**Proteins in extracellular vesicles isolated from human breast adipose tissue (1 to 251 of 2263)**

Extracellular vesicles are small membrane-bound particles released by cells into their surroundings, carrying proteins, lipids and nucleic acids. Here vesicles were recovered from breast adipose tissue collected from many women and analysed by label-free proteomics. Because the source is a whole tissue, the vesicles may come from adipocytes, blood and vessel cells, stromal and immune cells, and possibly nearby mammary epithelium.

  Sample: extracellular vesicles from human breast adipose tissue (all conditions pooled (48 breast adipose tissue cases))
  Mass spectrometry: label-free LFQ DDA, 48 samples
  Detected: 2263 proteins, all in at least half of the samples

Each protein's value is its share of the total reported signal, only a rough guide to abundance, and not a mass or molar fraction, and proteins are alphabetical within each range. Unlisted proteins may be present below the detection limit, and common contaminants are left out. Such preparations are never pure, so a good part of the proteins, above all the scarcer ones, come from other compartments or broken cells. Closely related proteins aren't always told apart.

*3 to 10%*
  Actin, cytoplasmic 1 (ACTB): usual location: cytoplasm and cytoskeleton
  Albumin (ALB): usual location: secreted
  Fatty acid synthase (FASN): usual location: cytoplasm and melanosome
  Histone H2B type 2-E (H2BC21/H2BC11/H2BC3): usual location: nucleus and chromosome
  Histone H4 (H4C1): usual location: nucleus and chromosome
  Hemoglobin subunit alpha (HBA1)
  Hemoglobin subunit beta (HBB)

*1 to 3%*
  Annexin A2 (ANXA2/ANXA2P2): usual location: secreted and extracellular space
  Alpha-crystallin B chain (CRYAB): usual location: cytoplasm and nucleus
  EH domain-containing protein 2 (EHD2): usual location: cell membrane and membrane
  Fibrinogen beta chain (FGB): usual location: secreted
  Fibrinogen gamma chain (FGG): usual location: secreted
  Glyceraldehyde-3-phosphate dehydrogenase (GAPDH): usual location: cytoplasm and cytosol
  Histone H2A type 1-C (H2AC6/H2AC25/H2AC4): usual location: nucleus and chromosome
  Histone H3.3 (H3-3A/H3-5): usual location: nucleus and chromosome
  Immunoglobulin heavy constant mu (IGHM): usual location: secreted and cell membrane
  Band 3 anion transport protein (SLC4A1): usual location: cell membrane and basolateral cell membrane
  Tubulin alpha-1B chain (TUBA1B): usual location: cytoplasm and cytoskeleton

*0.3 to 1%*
  Alpha-2-macroglobulin (A2M): usual location: secreted
  Acetyl-CoA carboxylase 2 (ACACB): usual location: mitochondrion
  Long-chain-fatty-acid--CoA ligase 1 (ACSL1): usual location: mitochondrion and peroxisome
  All-trans-retinol dehydrogenase [NAD(+)] ADH1B (ADH1B): usual location: cytoplasm
  Neuroblast differentiation-associated protein AHNAK (AHNAK): usual location: nucleus
  Aldo-keto reductase family 1 member C1 (AKR1C1): usual location: cytoplasm and cytosol
  4-trimethylaminobutyraldehyde dehydrogenase (ALDH9A1): usual location: cytoplasm and cytosol
  Annexin A1 (ANXA1): usual location: nucleus and cytoplasm
  Annexin A5 (ANXA5)
  Amine oxidase [copper-containing] 3 (AOC3): usual location: cell membrane
  Apolipoprotein A-I (APOA1): usual location: secreted
  Complement C3 (C3): usual location: secreted and cell surface
  Caveolin-1 (CAV1): usual location: Golgi and cell membrane
  Clathrin heavy chain 1 (CLTC): usual location: cytoplasmic vesicle membrane and membrane
  Collagen alpha-3(VI) chain (COL6A3): usual location: secreted and extracellular space
  Cytoplasmic dynein 1 heavy chain 1 (DYNC1H1): usual location: cytoplasm and cytoskeleton
  Elongation factor 1-alpha 1 (EEF1A1/EEF1A1P5): usual location: cytoplasm and nucleus
  Fibrinogen alpha chain (FGA): usual location: secreted
  Fibronectin (FN1): usual location: secreted and extracellular space
  Ferritin heavy chain (FTH1): usual location: cytoplasm and lysosome
  Ferritin light chain (FTL): usual location: cytoplasmic vesicle and autophagosome
  Histone H2B type 1-C/E/F/G/I (H2BC4/H2BC12/H2BC14/…): usual location: nucleus and chromosome
  Basement membrane-specific heparan sulfate proteoglycan core protein (HSPG2): usual location: secreted and extracellular space
  Immunoglobulin heavy constant alpha 1 (IGHA1): usual location: secreted and cell membrane
  Immunoglobulin heavy constant gamma 1 (IGHG1): usual location: secreted and cell membrane
  Immunoglobulin kappa constant (IGKC): usual location: secreted and cell membrane
  Immunoglobulin lambda-like polypeptide 5 (IGLL5/IGLC1): usual location: secreted
  Galectin-1 (LGALS1): usual location: secreted and extracellular space
  Hormone-sensitive lipase (LIPE): usual location: cell membrane and membrane
  Lactotransferrin (LTF): usual location: secreted and cytoplasmic granule
  Unconventional myosin-Ic (MYO1C): usual location: cytoplasm and nucleus
  Pyruvate kinase PKM (PKM): usual location: cytoplasm and nucleus
  Perilipin-4 (PLIN4): usual location: cell membrane and cytoplasm
  Tubulin beta-4B chain (TUBB4B): usual location: cytoplasm and cytoskeleton
  Vimentin (VIM): usual location: cytoplasm and cytoskeleton
  Vitronectin (VTN): usual location: secreted and extracellular space

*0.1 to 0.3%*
  Cytoplasmic aconitate hydratase (ACO1): usual location: cytoplasm and cytosol
  Alcohol dehydrogenase class-3 (ADH5): usual location: cytoplasm
  Ankyrin-1 (ANK1): usual location: cytoplasm and cytoskeleton
  Annexin A6 (ANXA6): usual location: cytoplasm and melanosome
  Apolipoprotein B-100 (APOB): usual location: cytoplasm and secreted
  Apolipoprotein D (APOD): usual location: secreted
  Beta-2-glycoprotein 1 (APOH): usual location: secreted
  Argininosuccinate synthase (ASS1): usual location: cytoplasm and cytosol
  Complement C4-B (C4B): usual location: secreted and synapse
  Liver carboxylesterase 1 (CES1): usual location: endoplasmic reticulum and cytoplasm
  Clusterin (CLU): usual location: secreted and cytoplasm
  Collagen alpha-1(VI) chain (COL6A1): usual location: secreted and extracellular space
  NADH-cytochrome b5 reductase 3 (CYB5R3): usual location: endoplasmic reticulum and mitochondrion
  Decorin (DCN): usual location: secreted and extracellular space
  Dihydropyrimidinase-related protein 2 (DPYSL2): usual location: cytoplasm and cytosol
  Elongation factor 2 (EEF2): usual location: cytoplasm and nucleus
  Protein 4.2 (EPB42): usual location: cell membrane and cytoplasm
  Epoxide hydrolase 1 (EPHX1): usual location: microsome membrane and endoplasmic reticulum
  S-formylglutathione hydrolase (ESD): usual location: cytoplasm and cytoplasmic vesicle
  Coagulation factor XIII A chain (F13A1): usual location: cytoplasm and secreted
  Prothrombin (F2): usual location: secreted and extracellular space
  Fibrillin-1 (FBN1): usual location: secreted and extracellular space
  Filamin-A (FLNA): usual location: cytoplasm and cell cortex
  Vitamin D-binding protein (GC): usual location: secreted
  Guanine nucleotide-binding protein G(i) subunit alpha-2 (GNAI2): usual location: cytoplasm and cytoskeleton
  Guanine nucleotide-binding protein G(I)/G(S)/G(T) subunit beta-2 (GNB2): usual location: cytoplasm and perinuclear region
  Glycerol-3-phosphate dehydrogenase [NAD(+)], cytoplasmic (GPD1): usual location: cytoplasm
  Glutathione peroxidase 1 (GPX1): usual location: cytoplasm and mitochondrion
  Phospholipid hydroperoxide glutathione peroxidase GPX4 (GPX4): usual location: mitochondrion and cytoplasm
  Gelsolin (GSN): usual location: cytoplasm and cytoskeleton
  Histone H3-7 (H3-7): usual location: nucleus and chromosome
  Haptoglobin (HP): usual location: secreted
  Heat shock protein HSP 90-beta (HSP90AB1): usual location: cytoplasm and melanosome
  Heat shock 70 kDa protein 1B (HSPA1B/HSPA1A): usual location: cytoplasm and cytoskeleton
  Heat shock cognate 71 kDa protein (HSPA8): usual location: cytoplasm and melanosome
  Heat shock protein beta-1 (HSPB1): usual location: cytoplasm and nucleus
  Immunoglobulin heavy constant gamma 2 (IGHG2): usual location: secreted and cell membrane
  Scaffold protein ILK (ILK): usual location: cell junction and focal adhesion
  Immunoglobulin J chain (JCHAIN): usual location: secreted
  Galectin-3-binding protein (LGALS3BP): usual location: secreted and extracellular space
  Prolow-density lipoprotein receptor-related protein 1 (LRP1): usual location: cell membrane and membrane
  C-1-tetrahydrofolate synthase, cytoplasmic (MTHFD1): usual location: cytoplasm
  Major vault protein (MVP): usual location: cytoplasm and nucleus
  Myosin-9 (MYH9): usual location: cytoplasm and cytoskeleton
  NAD(P)H dehydrogenase [quinone] 1 (NQO1): usual location: cytoplasm and cytosol
  Pyridoxal kinase (PDXK): usual location: cytoplasm and cytosol
  Polymeric immunoglobulin receptor (PIGR): usual location: cell membrane and secreted
  Plasminogen (PLG): usual location: secreted
  Perilipin-1 (PLIN1): usual location: endoplasmic reticulum and lipid droplet
  cAMP-dependent protein kinase type II-beta regulatory subunit (PRKAR2B): usual location: cytoplasm and cell membrane
  DNA-dependent protein kinase catalytic subunit (PRKDC): usual location: nucleus and nucleolus
  Glycogen phosphorylase, brain form (PYGB)
  Ras-related protein Rab-1A (RAB1A): usual location: Golgi and endoplasmic reticulum
  Small ribosomal subunit protein RACK1 (RACK1): usual location: cell membrane and cytoplasm
  GTP-binding nuclear protein Ran (RAN): usual location: nucleus and cytoplasm
  Ras-related protein Rap-1b (RAP1B/RAP1BL): usual location: cell membrane and cytoplasm
  Ubiquitin-ribosomal protein eS31 fusion protein (RPS27A): usual location: cytoplasm and nucleus
  Protein S100-A6 (S100A6): usual location: nucleus and cytoplasm
  Serpin family A member 1 (SERPINA1)
  Spectrin alpha chain, erythrocytic 1 (SPTA1): usual location: cytoplasm and cytoskeleton
  Spectrin alpha chain, non-erythrocytic 1 (SPTAN1): usual location: cytoplasm and cytoskeleton
  Spectrin beta chain, erythrocytic (SPTB): usual location: cytoplasm and cytoskeleton
  Spectrin beta chain, non-erythrocytic 1 (SPTBN1): usual location: cytoplasm and cytoskeleton
  Stomatin (STOM): usual location: cell membrane and cytoplasm
  Serotransferrin (TF): usual location: secreted
  Talin-1 (TLN1): usual location: cell projection and ruffle membrane
  Ubiquitin-like modifier-activating enzyme 1 (UBA1): usual location: cytoplasm and mitochondrion

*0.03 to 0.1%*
  Acetyl-CoA carboxylase 1 (ACACA): usual location: cytoplasm and cytosol
  ATP-citrate synthase (ACLY): usual location: cytoplasm and cytosol
  Alpha-centractin (ACTR1A): usual location: cytoplasm and cytoskeleton
  Adenosylhomocysteinase (AHCY): usual location: cytoplasm and melanosome
  Aldo-keto reductase family 1 member C2 (AKR1C2): usual location: cytoplasm and cytosol
  Aldo-keto reductase family 1 member C3 (AKR1C3): usual location: cytoplasm
  Aldo-keto reductase family 1 member D1 (AKR1D1): usual location: cytoplasm
  Aldehyde dehydrogenase 1A1 (ALDH1A1): usual location: cytoplasm and cytosol
  Cytosolic 10-formyltetrahydrofolate dehydrogenase (ALDH1L1): usual location: cytoplasm and cytosol
  Aminopeptidase N (ANPEP): usual location: cell membrane
  Annexin A4 (ANXA4): usual location: zymogen granule membrane
  Annexin A7 (ANXA7)
  Apolipoprotein A-II (APOA2): usual location: secreted
  Apolipoprotein E (APOE): usual location: secreted and extracellular space
  Adenine phosphoribosyltransferase (APRT): usual location: cytoplasm
  ADP-ribosylation factor 4 (ARF4): usual location: Golgi and membrane
  Bifunctional purine biosynthesis protein ATIC (ATIC): usual location: cytoplasm and cytosol
  ATP synthase F(1) complex subunit beta, mitochondrial (ATP5F1B): usual location: mitochondrion
  Barrier-to-autointegration factor (BANF1): usual location: nucleus and chromosome
  B-cell receptor-associated protein 31 (BCAP31): usual location: endoplasmic reticulum
  Flavin reductase (NADPH) (BLVRB): usual location: cytoplasm
  Complement C1q subcomponent subunit B (C1QB): usual location: secreted and cell surface
  Complement C1q subcomponent subunit C (C1QC): usual location: secreted and cell surface
  C4b-binding protein alpha chain (C4BPA): usual location: secreted
  Complement C5 (C5): usual location: secreted and target cell membrane
  Complement component C9 (C9): usual location: secreted and target cell membrane
  Carbonic anhydrase 1 (CA1): usual location: cytoplasm
  Calmodulin-3 (CALM3/CALM2/CALM1): usual location: cytoplasm and cytoskeleton
  Caveolae-associated protein 1 (CAVIN1): usual location: membrane and caveola
  Carbonyl reductase [NADPH] 1 (CBR1): usual location: cytoplasm
  T-complex protein 1 subunit gamma (CCT3): usual location: cytoplasm
  Platelet glycoprotein 4 (CD36): usual location: cell membrane and membrane raft
  CD59 glycoprotein (CD59): usual location: cell membrane and secreted
  CD5 antigen-like (CD5L): usual location: secreted and cytoplasm
  CD81 antigen (CD81): usual location: cell membrane and basolateral cell membrane
  Cell division control protein 42 homolog (CDC42): usual location: cell membrane and cytoplasm
  Chloride intracellular channel protein 1 (CLIC1): usual location: nucleus and cytoplasm
  Collagen alpha-1(XIV) chain (COL14A1): usual location: secreted and extracellular space
  Collagen alpha-2(VI) chain (COL6A2): usual location: secreted and extracellular space
  Coatomer subunit alpha (COPA): usual location: cytoplasm and Golgi
  Coatomer subunit beta' (COPB2): usual location: cytoplasm and cytosol
  Ceruloplasmin (CP): usual location: secreted
  Cathepsin D (CTSD): usual location: lysosome and melanosome
  Aspartate--tRNA ligase, cytoplasmic (DARS1): usual location: cytoplasm and cytosol
  Elongation factor 1-gamma (EEF1G)
  EH domain-containing protein 1 (EHD1): usual location: recycling endosome membrane and early endosome membrane
  Alpha-enolase (ENO1): usual location: cytoplasm and cell membrane
  Protein 4.1 (EPB41): usual location: cytoplasm and cytoskeleton
  Bifunctional glutamate/proline--tRNA ligase (EPRS1): usual location: cytoplasm and cytosol
  Fatty acid-binding protein, adipocyte (FABP4): usual location: cytoplasm and nucleus
  Four and a half LIM domains protein 1 (FHL1): usual location: cytoplasm and nucleus
  Fascin (FSCN1): usual location: cytoplasm and cytosol
  Glucose-6-phosphate 1-dehydrogenase (G6PD): usual location: cytoplasm and cytosol
  Guanine nucleotide-binding protein G(I)/G(S)/G(T) subunit beta-1 (GNB1)
  Glutathione S-transferase Mu 3 (GSTM3): usual location: cytoplasm
  Hemoglobin subunit delta (HBD)
  Hemopexin (HPX): usual location: secreted
  Heat shock protein HSP 90-alpha (HSP90AA1): usual location: nucleus and cytoplasm
  Heat shock 70 kDa protein 12A (HSPA12A): usual location: cytoplasm and nucleus
  Heat shock protein beta-6 (HSPB6): usual location: cytoplasm and nucleus
  Immunoglobulin heavy constant alpha 2 (IGHA2): usual location: secreted and cell membrane
  Immunoglobulin heavy constant gamma 3 (IGHG3): usual location: secreted and cell membrane
  Immunoglobulin lambda constant 3 (IGLC3/IGLC2): usual location: secreted and cell membrane
  Integrin alpha-IIb (ITGA2B): usual location: membrane
  Laminin subunit alpha-4 (LAMA4): usual location: secreted and extracellular space
  Laminin subunit beta-2 (LAMB2): usual location: secreted and extracellular space
  Laminin subunit gamma-1 (LAMC1): usual location: secreted and extracellular space
  Lumican (LUM): usual location: secreted and extracellular space
  Core histone macro-H2A.2 (MACROH2A2): usual location: nucleus and chromosome
  Mitogen-activated protein kinase 3 (MAPK3): usual location: cytoplasm and nucleus
  Microsomal glutathione S-transferase 1 (MGST1): usual location: endoplasmic reticulum and mitochondrion
  3-mercaptopyruvate sulfurtransferase (MPST): usual location: cytoplasm and mitochondrion
  Macrophage mannose receptor 1 (MRC1): usual location: endosome membrane and cell membrane
  Myoferlin (MYOF): usual location: cell membrane and nucleus
  Nidogen-1 (NID1): usual location: secreted and extracellular space
  Mimecan (OGN): usual location: secreted and extracellular space
  Protein disulfide-isomerase (P4HB): usual location: endoplasmic reticulum and melanosome
  Programmed cell death 6-interacting protein (PDCD6IP): usual location: cytoplasm and cytosol
  ATP-dependent 6-phosphofructokinase, liver type (PFKL): usual location: cytoplasm
  Profilin-1 (PFN1): usual location: cytoplasm and cytoskeleton
  Phosphoglycerate kinase 1 (PGK1): usual location: cytoplasm and cytosol
  Phosphoglucomutase-1 (PGM1): usual location: cytoplasm
  D-3-phosphoglycerate dehydrogenase (PHGDH)
  Peptidyl-prolyl cis-trans isomerase A (PPIA): usual location: cytoplasm and secreted
  Serine/threonine-protein phosphatase 2A catalytic subunit beta isoform (PPP2CB): usual location: cytoplasm and nucleus
  Serine/threonine-protein phosphatase 2A 65 kDa regulatory subunit A alpha isoform (PPP2R1A): usual location: cytoplasm and nucleus
  Peroxiredoxin-1 (PRDX1): usual location: cytoplasm and melanosome
  Peroxiredoxin-6 (PRDX6): usual location: cytoplasm and lysosome
  26S proteasome regulatory subunit 7 (PSMC2): usual location: cytoplasm
  26S proteasome regulatory subunit 8 (PSMC5): usual location: cytoplasm and nucleus
  26S proteasome non-ATPase regulatory subunit 1 (PSMD1)
  26S proteasome non-ATPase regulatory subunit 2 (PSMD2)
  26S proteasome non-ATPase regulatory subunit 3 (PSMD3)
  Glycogen phosphorylase, liver form (PYGL): usual location: cytoplasm and cytosol
  Dihydropteridine reductase (QDPR)
  Ras-related protein Rab-11B (RAB11B/RAB11A): usual location: recycling endosome membrane and cytoplasmic vesicle
  Ras-related protein Rab-14 (RAB14): usual location: recycling endosome and early endosome membrane
  Ras-related protein Rab-2A (RAB2A): usual location: endoplasmic reticulum and melanosome
  Ras-related protein Rab-5C (RAB5C): usual location: cell membrane and early endosome membrane
  Ras-related protein Rab-6A (RAB6A): usual location: Golgi and cytoplasmic vesicle
  Ras-related protein Rab-7a (RAB7A): usual location: cytoplasmic vesicle and phagosome membrane
  Ras-related C3 botulinum toxin substrate 1 (RAC1): usual location: cell membrane and melanosome
  Transforming protein RhoA (RHOA): usual location: cell membrane and cytoplasm
  Small ribosomal subunit protein uS3 (RPS3): usual location: cytoplasm and nucleus
  Small ribosomal subunit protein uS2 (RPSA): usual location: cell membrane and cytoplasm
  Reticulon-4 (RTN4): usual location: endoplasmic reticulum and cell membrane
  Protein S100-A10 (S100A10)
  Deoxynucleoside triphosphate triphosphohydrolase SAMHD1 (SAMHD1): usual location: nucleus and chromosome
  Small COPII coat GTPase SAR1A (SAR1A): usual location: endoplasmic reticulum and Golgi
  Septin-2 (SEPTIN2): usual location: cytoplasm and cytoskeleton
  Heparin cofactor 2 (SERPIND1)
  Serine hydroxymethyltransferase, cytosolic (SHMT1): usual location: cytoplasm
  Solute carrier family 2, facilitated glucose transporter member 1 (SLC2A1): usual location: cell membrane and melanosome
  Sulfotransferase 1A1 (SULT1A1): usual location: cytoplasm
  Talin-2 (TLN2): usual location: cytoplasm and cell junction
  Tensin-1 (TNS1): usual location: cell surface and cell junction
  Tripeptidyl-peptidase 1 (TPP1): usual location: lysosome and melanosome
  Tubulin beta chain (TUBB): usual location: cytoplasm and cytoskeleton
  Tubulin beta-2B chain (TUBB2B): usual location: cytoplasm and cytoskeleton
  Tubulin beta-6 chain (TUBB6): usual location: cytoplasm and cytoskeleton
  Tubulin beta-8 chain (TUBB8): usual location: cytoplasm and cytoskeleton
  Valine--tRNA ligase (VARS1)
  Synaptic vesicle membrane protein VAT-1 homolog (VAT1): usual location: cytoplasm and mitochondrion
  Vinculin (VCL): usual location: cell membrane and cell junction
  Transitional endoplasmic reticulum ATPase (VCP): usual location: cytoplasm and cytosol
  Vacuolar protein sorting-associated protein 35 (VPS35): usual location: cytoplasm and membrane
  von Willebrand factor (VWF): usual location: secreted and extracellular space
  WD repeat-containing protein 1 (WDR1): usual location: cytoplasm and cytoskeleton
  14-3-3 protein epsilon (YWHAE): usual location: nucleus and cytoplasm
  14-3-3 protein zeta/delta (YWHAZ): usual location: cytoplasm and melanosome

Adipocyte proteins are prominent, including fatty acid synthase, hormone-sensitive lipase, perilipin-4, AOC3 and the caveolar proteins caveolin-1 and EHD2, alongside typical vesicle cargo such as annexins, actin and clathrin. Much of the top of the list is blood-derived: haemoglobin chains, erythrocyte band 3, albumin, fibrinogen chains and immunoglobulins. This suggests that red-cell material and plasma proteins co-isolate with the vesicles. The high abundance of histones points to some nuclear debris in the preparations.